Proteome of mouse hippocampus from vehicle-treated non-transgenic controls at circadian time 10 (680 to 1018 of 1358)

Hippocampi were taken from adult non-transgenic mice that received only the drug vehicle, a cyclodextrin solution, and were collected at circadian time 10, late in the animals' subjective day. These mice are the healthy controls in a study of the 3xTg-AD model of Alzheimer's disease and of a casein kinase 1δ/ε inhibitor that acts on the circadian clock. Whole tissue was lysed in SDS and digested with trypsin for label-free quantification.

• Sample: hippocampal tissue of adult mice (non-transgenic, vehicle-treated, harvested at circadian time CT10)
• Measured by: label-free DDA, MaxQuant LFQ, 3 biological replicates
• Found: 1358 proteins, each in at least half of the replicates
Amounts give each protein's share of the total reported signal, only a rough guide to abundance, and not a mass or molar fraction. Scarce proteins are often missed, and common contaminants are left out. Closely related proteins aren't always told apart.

Gene,Protein,Share (ppm),Seen in
Ppfia3,Liprin-alpha-3,110,3/3
Gnai2,Guanine nucleotide-binding protein G(i) subunit alpha-2,110,3/3
St13,Hsc70-interacting protein,110,3/3
Ndufa11,NADH dehydrogenase [ubiquinone] 1 alpha subcomplex subunit 11,110,3/3
Arhgef2,Rho guanine nucleotide exchange factor 2,110,3/3
Nono,Non-POU domain-containing octamer-binding protein,110,3/3
Gpd1l,Glycerol-3-phosphate dehydrogenase 1-like protein,110,3/3
Grhpr,Glyoxylate reductase/hydroxypyruvate reductase,110,3/3
Acly,ATP-citrate synthase,110,3/3
Septin9,Septin-9,110,3/3
Necap1,Adaptin ear-binding coat-associated protein 1,110,3/3
Git1,ARF GTPase-activating protein GIT1,110,3/3
Slc2a3,"Solute carrier family 2, facilitated glucose transporter member 3",110,3/3
Tardbp,TAR DNA-binding protein 43,110,3/3
Pgm2l1,"Glucose 1,6-bisphosphate synthase",110,3/3
Rpl6,Large ribosomal subunit protein eL6,110,3/3
Rpl3,Large ribosomal subunit protein uL3,110,3/3
Nudt3,Diphosphoinositol polyphosphate phosphohydrolase 1,110,3/3
Hebp1,Heme-binding protein 1,110,3/3
Atp5mk,"ATP synthase F(0) complex subunit k, mitochondrial",110,3/3
Hprt1,Hypoxanthine-guanine phosphoribosyltransferase,100,3/3
Iqsec1,IQ motif and SEC7 domain-containing protein 1,100,3/3
Ndufa13,NADH dehydrogenase [ubiquinone] 1 alpha subcomplex subunit 13,100,3/3
Tln2,Talin-2,100,3/3
Vps29,Vacuolar protein sorting-associated protein 29,100,3/3
Pcca,"Propionyl-CoA carboxylase alpha chain, mitochondrial",100,3/3
Nedd8,Ubiquitin-like protein NEDD8,100,3/3
Arl8b/Arl8a,ADP-ribosylation factor-like protein 8B,100,3/3
Gphn,Gephyrin,100,3/3
Samm50,Sorting and assembly machinery component 50 homolog,99,3/3
Psmd11,26S proteasome non-ATPase regulatory subunit 11,99,3/3
Epdr1,Mammalian ependymin-related protein 1,99,3/3
Ndufb8,"NADH dehydrogenase [ubiquinone] 1 beta subcomplex subunit 8, mitochondrial",99,3/3
Kbtbd11,Kelch repeat and BTB domain-containing protein 11,99,3/3
Strap,Serine-threonine kinase receptor-associated protein,98,3/3
Apoo,MICOS complex subunit Mic26,97,3/3
P4hb,Protein disulfide-isomerase,97,3/3
Eef1d,Elongation factor 1-delta,97,3/3
Rock2,Rho-associated protein kinase 2,97,3/3
Prep,Prolyl endopeptidase,96,2/3
Cst3,Cystatin-C,96,3/3
Ctnnd2,Catenin delta-2,96,3/3
Camk2g,Calcium/calmodulin-dependent protein kinase type II subunit gamma,96,3/3
Gnaz,Guanine nucleotide-binding protein G(z) subunit alpha,95,3/3
Sugt1,Protein SGT1 homolog,95,3/3
Purb,Transcriptional regulator protein Pur-beta,95,3/3
Fus,RNA-binding protein FUS,95,3/3
Trim2,Tripartite motif-containing protein 2,95,3/3
Mcu,"Calcium uniporter protein, mitochondrial",95,3/3
Txnl1,Thioredoxin-like protein 1,95,3/3
Lgalsl,Galectin-related protein,94,3/3
Prnp,Major prion protein,94,3/3
Ncald,Neurocalcin-delta,94,3/3
Sfxn5,Sideroflexin-5,94,3/3
Hnrnpab,Heterogeneous nuclear ribonucleoprotein A/B,94,3/3
Dync1li1,Cytoplasmic dynein 1 light intermediate chain 1,94,3/3
Dynlrb1,Dynein light chain roadblock-type 1,94,3/3
Diras2,GTP-binding protein Di-Ras2,94,3/3
Rbmx/Rbmxl1,"RNA-binding motif protein, X chromosome",93,3/3
Rps11,Small ribosomal subunit protein uS17,93,3/3
Acat2,"Acetyl-CoA acetyltransferase, cytosolic",93,3/3
Tst,Thiosulfate sulfurtransferase,92,3/3
Fbxo2,F-box only protein 2,92,3/3
Mgst3,"Glutathione S-transferase 3, mitochondrial",92,3/3
Ahsa1,Activator of 90 kDa heat shock protein ATPase homolog 1,92,3/3
Rpl23a,Large ribosomal subunit protein uL23,91,3/3
Rpl10a,Large ribosomal subunit protein uL1,91,3/3
Timm13,Mitochondrial import inner membrane translocase subunit Tim13,91,3/3
G3bp2,Ras GTPase-activating protein-binding protein 2,91,3/3
Dmtn,Dematin,91,3/3
Lypla2,Acyl-protein thioesterase 2,90,3/3
Oat,"Ornithine aminotransferase, mitochondrial",89,3/3
Bcas1,Breast carcinoma-amplified sequence 1 homolog,88,3/3
App,Amyloid-beta precursor protein,88,3/3
Ndufb5,"NADH dehydrogenase [ubiquinone] 1 beta subcomplex subunit 5, mitochondrial",88,3/3
Hnrnpdl,Heterogeneous nuclear ribonucleoprotein D-like,88,3/3
Ptma,Prothymosin alpha,88,3/3
Ap1b1,AP-1 complex subunit beta-1,88,3/3
Ppp1r1a,Protein phosphatase 1 regulatory subunit 1A,88,3/3
Clu,Clusterin,88,3/3
Lancl2,LanC-like protein 2,88,3/3
Letm1,Mitochondrial proton/calcium exchanger protein,87,3/3
Twf1,Twinfilin-1,87,3/3
Hnrnpm,Heterogeneous nuclear ribonucleoprotein M,87,3/3
Akap5,A-kinase anchor protein 5,87,3/3
Pip4k2b,Phosphatidylinositol 5-phosphate 4-kinase type-2 beta,86,3/3
Sars1,"Serine--tRNA ligase, cytoplasmic",86,3/3
Rps3,Small ribosomal subunit protein uS3,86,3/3
Abr,Active breakpoint cluster region-related protein,86,3/3
Rpl7,Large ribosomal subunit protein uL30,86,3/3
Lancl1,Glutathione S-transferase LANCL1,86,3/3
Cadm1,Cell adhesion molecule 1,86,3/3
Ubqln2,Ubiquilin-2,85,3/3
Cyrib,CYFIP-related Rac1 interactor B,85,3/3
Ensa,Alpha-endosulfine,85,3/3
Ndufs7,"NADH dehydrogenase [ubiquinone] iron-sulfur protein 7, mitochondrial",84,3/3
Opcml,Opioid binding protein/cell adhesion molecule-like,84,3/3
Ganab,Neutral alpha-glucosidase AB,83,3/3
Prps1l1,ribose-phosphate diphosphokinase,83,3/3
Timm8a1,Mitochondrial import inner membrane translocase subunit Tim8 A,83,3/3
Lin7c,Protein lin-7 homolog C,83,3/3
Ppm1h,Protein phosphatase 1H,82,3/3
Ndrg3,Protein NDRG3,82,3/3
Gpx4,Phospholipid hydroperoxide glutathione peroxidase GPX4,82,3/3
Synpr,Synaptoporin,82,3/3
Nudc,Nuclear migration protein nudC,82,3/3
Sptb,"Spectrin beta chain, erythrocytic",81,3/3
Vapb,Vesicle-associated membrane protein-associated protein B,81,3/3
Ociad2,OCIA domain-containing protein 2,81,3/3
Rps6,Small ribosomal subunit protein eS6,81,3/3
Kiaa0513,Uncharacterized protein KIAA0513,81,3/3
Acp1,Low molecular weight phosphotyrosine protein phosphatase,81,3/3
Eif4a1,Eukaryotic initiation factor 4A-I,81,3/3
Hadhb,"Trifunctional enzyme subunit beta, mitochondrial",81,3/3
Rpl15,Large ribosomal subunit protein eL15,80,3/3
Fahd2a,"Oxaloacetate tautomerase Fahd2a, mitochondrial",80,3/3
Celf2,CUGBP Elav-like family member 2,79,3/3
Ap3d1,AP-3 complex subunit delta-1,79,3/3
Khsrp,Far upstream element-binding protein 2,79,3/3
Arf5,ADP-ribosylation factor 5,79,3/3
Rpl14,Large ribosomal subunit protein eL14,79,3/3
Gucy1b2,guanylate cyclase,79,3/3
Ndufa2,NADH dehydrogenase [ubiquinone] 1 alpha subcomplex subunit 2,78,2/3
Tom1l2,TOM1-like protein 2,77,3/3
Mapre1,Microtubule-associated protein RP/EB family member 1,77,3/3
Abi2,Abl interactor 2,76,3/3
Hsd17b10,3-hydroxyacyl-CoA dehydrogenase type-2,76,3/3
Gng12,Guanine nucleotide-binding protein G(I)/G(S)/G(O) subunit gamma-12,76,3/3
Ndufb4,NADH dehydrogenase [ubiquinone] 1 beta subcomplex subunit 4,76,3/3
Etfb,Electron transfer flavoprotein subunit beta,75,3/3
Rgs7,Regulator of G-protein signaling 7,75,3/3
Lmnb2,Lamin-B2,75,3/3
Rpl5,Large ribosomal subunit protein uL18,75,3/3
Strn4,Striatin-4,75,3/3
Psmc4,26S proteasome regulatory subunit 6B,75,3/3
Rps5,Small ribosomal subunit protein uS7,75,3/3
Rps9,Small ribosomal subunit protein uS4,75,3/3
Crk,Adapter molecule crk,75,3/3
Atp6v1g1,V-type proton ATPase subunit G 1,75,3/3
Hnrnph2,Heterogeneous nuclear ribonucleoprotein H2,74,3/3
Gad2,Glutamate decarboxylase 2,74,3/3
Ube2l3,Ubiquitin-conjugating enzyme E2 L3,74,3/3
Pde2a,"cGMP-dependent 3',5'-cyclic phosphodiesterase",74,3/3
Arhgap1,Rho GTPase-activating protein 1,74,3/3
Ank3,Ankyrin-3,73,3/3
Kif21a,Kinesin-like protein KIF21A,73,3/3
Psmb5,Proteasome subunit beta type-5,73,3/3
Mtnd4,NADH-ubiquinone oxidoreductase chain 4,73,3/3
Aldh7a1,Alpha-aminoadipic semialdehyde dehydrogenase,72,3/3
Rpl31,Large ribosomal subunit protein eL31,72,3/3
Cyb5b,Cytochrome b5 type B,71,3/3
Ppp5c,Serine/threonine-protein phosphatase 5,71,3/3
Mpc2,Mitochondrial pyruvate carrier 2,71,3/3
Pgp,Glycerol-3-phosphate phosphatase,71,3/3
Srsf3,Serine/arginine-rich splicing factor 3,71,3/3
Etfdh,"Electron transfer flavoprotein-ubiquinone oxidoreductase, mitochondrial",71,3/3
Rgs14,Regulator of G-protein signaling 14,70,3/3
Ass1,Argininosuccinate synthase,70,3/3
Rpl29,Large ribosomal subunit protein eL29,70,3/3
Nbea,Neurobeachin,70,3/3
Rps19,Small ribosomal subunit protein eS19,70,3/3
Pin1,Peptidyl-prolyl cis-trans isomerase NIMA-interacting 1,69,3/3
Rps12,Small ribosomal subunit protein eS12,69,3/3
Cstb,Cystatin-B,69,3/3
Rab5a,Ras-related protein Rab-5A,69,3/3
Atp8a1,Phospholipid-transporting ATPase IA,69,3/3
Clip2,CAP-Gly domain-containing linker protein 2,69,3/3
Gsk3b,Glycogen synthase kinase-3 beta,68,3/3
Pccb,"Propionyl-CoA carboxylase beta chain, mitochondrial",68,3/3
Nt5c,"5'(3')-deoxyribonucleotidase, cytosolic type",68,3/3
Cops6,COP9 signalosome complex subunit 6,68,3/3
Tprg1l,Tumor protein p63-regulated gene 1-like protein,68,3/3
Akr7a2,Aflatoxin B1 aldehyde reductase member 2,68,3/3
Snap47,Synaptosomal-associated protein 47,68,3/3
Cnksr2,Connector enhancer of kinase suppressor of ras 2,68,3/3
Rab3c,Ras-related protein Rab-3C,67,3/3
Cenpv,Centromere protein V,67,3/3
Itpa,Inosine triphosphate pyrophosphatase,67,3/3
Nptx1,Neuronal pentraxin-1,67,3/3
Cdk5,Cyclin-dependent kinase 5,67,3/3
Klc1,Kinesin light chain 1,67,3/3
Pdcd5,Programmed cell death protein 5,66,3/3
Ttn,Titin,66,3/3
Ap3b2,AP-3 complex subunit beta-2,66,3/3
Hras,GTPase HRas,66,3/3
Kif2a,Kinesin-like protein KIF2A,65,3/3
Rpl12,Large ribosomal subunit protein uL11,65,3/3
Nap1l4,Nucleosome assembly protein 1-like 4,65,3/3
Cops2,COP9 signalosome complex subunit 2,65,3/3
Naca,Nascent polypeptide-associated complex subunit alpha,65,3/3
Slc8a1,Sodium/calcium exchanger 1,65,3/3
Aars1,"Alanine--tRNA ligase, cytoplasmic",65,3/3
Ak5,Adenylate kinase isoenzyme 5,64,3/3
Smap1,Stromal membrane-associated protein 1,64,3/3
Ahcy,Adenosylhomocysteinase,64,3/3
Map2k4,Dual specificity mitogen-activated protein kinase kinase 4,64,3/3
Prkar2b,cAMP-dependent protein kinase type II-beta regulatory subunit,64,3/3
Crip2,Cysteine-rich protein 2,64,3/3
Rps18,Small ribosomal subunit protein uS13,64,3/3
Gk,Glycerol kinase,64,3/3
Uchl3/Uchl4,Ubiquitin carboxyl-terminal hydrolase isozyme L3,63,3/3
Epha4,Ephrin type-A receptor 4,63,3/3
Dync1i1,Cytoplasmic dynein 1 intermediate chain 1,63,3/3
Nars1,"Asparagine--tRNA ligase, cytoplasmic",62,3/3
Rps20,Small ribosomal subunit protein uS10,62,3/3
Mtx2,Metaxin-2,62,3/3
Dpysl5,Dihydropyrimidinase-related protein 5,62,3/3
Slc6a1,Sodium- and chloride-dependent GABA transporter 1,62,3/3
Pip4k2c,Phosphatidylinositol 5-phosphate 4-kinase type-2 gamma,62,3/3
Rap2b,Ras-related protein Rap-2b,61,3/3
Ube2v1,Ubiquitin-conjugating enzyme E2 variant 1,61,2/3
Elavl1,ELAV-like protein 1,61,3/3
Prxl2a,Peroxiredoxin-like 2A,60,3/3
Rpl8,Large ribosomal subunit protein uL2,60,3/3
Prpsap2,Phosphoribosyl pyrophosphate synthase-associated protein 2,60,3/3
Ddx39b,Spliceosome RNA helicase Ddx39b,59,3/3
Psmb4,Proteasome subunit beta type-4,59,3/3
Calb2,Calretinin,59,3/3
Cacna2d1,Voltage-dependent calcium channel subunit alpha-2/delta-1,58,3/3
Stx12,Syntaxin-12,58,3/3
Abracl,Costars family protein ABRACL,58,3/3
Septin2,Septin-2,58,3/3
Nlgn3,Neuroligin-3,58,3/3
Mapk3,Mitogen-activated protein kinase 3,58,3/3
Rpl27a,Large ribosomal subunit protein uL15,57,3/3
Rpl26,Large ribosomal subunit protein uL24,57,2/3
Tnks1bp1,182 kDa tankyrase-1-binding protein,57,3/3
Chmp4b,Charged multivesicular body protein 4b,57,3/3
Eif3h,Eukaryotic translation initiation factor 3 subunit H,57,3/3
Hibch,"3-hydroxyisobutyryl-CoA hydrolase, mitochondrial",57,3/3
Cfl2,Cofilin-2,57,3/3
Hnrnpr,Heterogeneous nuclear ribonucleoprotein Q,57,3/3
Rab35,Ras-related protein Rab-35,57,3/3
Psmc6,26S proteasome regulatory subunit 10B,57,3/3
Glrx,Glutaredoxin-1,57,3/3
Pvalb,Parvalbumin alpha,57,2/3
Camk2d,Calcium/calmodulin-dependent protein kinase type II subunit delta,56,3/3
Atl1,Atlastin-1,56,3/3
Hspa1a/Hspa1b,Heat shock 70 kDa protein 1A,56,3/3
Dnaja1,DnaJ homolog subfamily A member 1,56,3/3
Mlf2,Myeloid leukemia factor 2,56,3/3
Lonp1,"Lon protease homolog, mitochondrial",56,3/3
Ncs1,Neuronal calcium sensor 1,56,3/3
Wars1,"Tryptophan--tRNA ligase, cytoplasmic",56,3/3
Pgrmc1,Membrane-associated progesterone receptor component 1,55,3/3
Rasal1,RasGAP-activating-like protein 1,55,3/3
Fis1,Mitochondrial fission 1 protein,55,3/3
Lta4h,Leukotriene A-4 hydrolase,54,3/3
Sfxn1,Sideroflexin-1,54,3/3
Csnk2b,Casein kinase II subunit beta,54,3/3
Dhrs1,Dehydrogenase/reductase SDR family member 1,54,2/3
Sh3bgrl,Adapter Sh3bgrl,53,3/3
Gsta4,Glutathione S-transferase A4,53,3/3
Mylk,"Myosin light chain kinase, smooth muscle",53,3/3
Dnaja2,DnaJ homolog subfamily A member 2,53,3/3
Rabep1,Rab GTPase-binding effector protein 1,53,2/3
Psmd7,26S proteasome non-ATPase regulatory subunit 7,53,3/3
Fkbp3,Peptidyl-prolyl cis-trans isomerase FKBP3,53,3/3
Nutf2,Nuclear transport factor 2,52,3/3
Sst,Somatostatin,52,3/3
Psmc5,26S proteasome regulatory subunit 8,52,3/3
Eif3i,Eukaryotic translation initiation factor 3 subunit I,52,3/3
Ptprs,Receptor-type tyrosine-protein phosphatase S,52,3/3
Dlgap1,Disks large-associated protein 1,51,3/3
Rtcb,RNA-splicing ligase RtcB homolog,51,3/3
Srsf7,Serine/arginine-rich splicing factor 7,51,3/3
Rps17,Small ribosomal subunit protein eS17,51,3/3
Canx,Calnexin,51,3/3
Tbc1d24,TBC1 domain family member 24,51,3/3
Pdcd6,Programmed cell death protein 6,51,3/3
Cndp2,Cytosolic non-specific dipeptidase,51,3/3
Fam136a,Protein FAM136A,51,3/3
Gsr,"Glutathione reductase, mitochondrial",51,3/3
Ndufc2,NADH dehydrogenase [ubiquinone] 1 subunit C2,51,3/3
Ubxn6,UBX domain-containing protein 6,51,3/3
Ube2m,NEDD8-conjugating enzyme Ubc12,50,3/3
Myh9,Myosin-9,50,3/3
Cttnbp2,Cortactin-binding protein 2,50,3/3
Agap3,"Arf-GAP with GTPase, ANK repeat and PH domain-containing protein 3",50,3/3
Prrt1,Proline-rich transmembrane protein 1,50,3/3
Rpl30,Large ribosomal subunit protein eL30,49,3/3
Pgls,6-phosphogluconolactonase,49,3/3
Ndrg4,Protein NDRG4,49,3/3
Ppme1,Protein phosphatase methylesterase 1,48,3/3
Dars1,"Aspartate--tRNA ligase, cytoplasmic",48,3/3
Pacsin2,Protein kinase C and casein kinase substrate in neurons protein 2,48,3/3
Lmnb1,Lamin-B1,48,3/3
Pdcd6ip,Programmed cell death 6-interacting protein,48,3/3
Atic,Bifunctional purine biosynthesis protein ATIC,48,3/3
Gna11,Guanine nucleotide-binding protein subunit alpha-11,48,3/3
Ppp1r9a,Neurabin-1,48,3/3
Rbm3,RNA-binding protein 3,48,3/3
Fkbp4,Peptidyl-prolyl cis-trans isomerase FKBP4,47,3/3
Rps24,Small ribosomal subunit protein eS24,47,3/3
Psmb1,Proteasome subunit beta type-1,47,3/3
Hnrnpul2,Heterogeneous nuclear ribonucleoprotein U-like protein 2,47,3/3
Ppa2,"Inorganic pyrophosphatase 2, mitochondrial",47,3/3
Hdgf,Hepatoma-derived growth factor,47,3/3
Rpl34,Large ribosomal subunit protein eL34,47,3/3
Pspc1,Paraspeckle component 1,47,3/3
Hnrnpa0,Heterogeneous nuclear ribonucleoprotein A0,47,3/3
Cd47,Leukocyte surface antigen CD47,47,3/3
Rpl28,Large ribosomal subunit protein eL28,47,3/3
Hapln4,Hyaluronan and proteoglycan link protein 4,47,3/3
Ogt,UDP-N-acetylglucosamine--peptide N-acetylglucosaminyltransferase 110 kDa subunit,47,3/3
Rpl22,Large ribosomal subunit protein eL22,46,3/3
Gltp,Glycolipid transfer protein,46,3/3
Rpl27,Large ribosomal subunit protein eL27,46,3/3
Akr1b8,Aldose reductase-related protein 2,46,3/3
Psmb3,Proteasome subunit beta type-3,46,3/3
Srsf1,Serine/arginine-rich splicing factor 1,46,3/3
Rpl19,Large ribosomal subunit protein eL19,46,3/3
Eloc,Elongin-C,46,3/3
Dlg1,Disks large homolog 1,45,3/3
Slc25a13,"Electrogenic aspartate/glutamate antiporter SLC25A13, mitochondrial",45,2/3
Shank1,SH3 and multiple ankyrin repeat domains protein 1,45,3/3
Tpd52,Tumor protein D52,45,3/3
Rpl18a,Large ribosomal subunit protein eL20,45,3/3
Agfg1,Arf-GAP domain and FG repeat-containing protein 1,44,3/3
Grin1,"Glutamate receptor ionotropic, NMDA 1",44,3/3
Rpl21,Large ribosomal subunit protein eL21,44,2/3
Rps27/Rps27l,Small ribosomal subunit protein eS27,44,3/3
Rps13,Small ribosomal subunit protein uS15,44,3/3
Psip1,PC4 and SFRS1-interacting protein,44,3/3
Grin2b,"Glutamate receptor ionotropic, NMDA 2B",44,3/3
Pdia6,Protein disulfide-isomerase A6,44,3/3
Atox1,Copper transport protein ATOX1,44,2/3
Snrpd3,Small nuclear ribonucleoprotein Sm D3,44,3/3
Acyp1,Acylphosphatase-1,44,3/3
Prxl2b,Prostamide/prostaglandin F synthase,44,3/3
Slc6a17,Sodium-dependent neutral amino acid transporter SLC6A17,44,3/3
Rpl11,Large ribosomal subunit protein uL5,43,3/3
Tpp2,Tripeptidyl-peptidase 2,43,3/3
Ndufb6,NADH dehydrogenase [ubiquinone] 1 beta subcomplex subunit 6,43,3/3
Hadh,"Hydroxyacyl-coenzyme A dehydrogenase, mitochondrial",43,3/3
Ap3m2,AP-3 complex subunit mu-2,43,3/3
Eif2s1,Eukaryotic translation initiation factor 2 subunit 1,43,3/3
Pacs1,Phosphofurin acidic cluster sorting protein 1,43,3/3
Gdap1l1,Ganglioside-induced differentiation-associated protein 1-like 1,43,3/3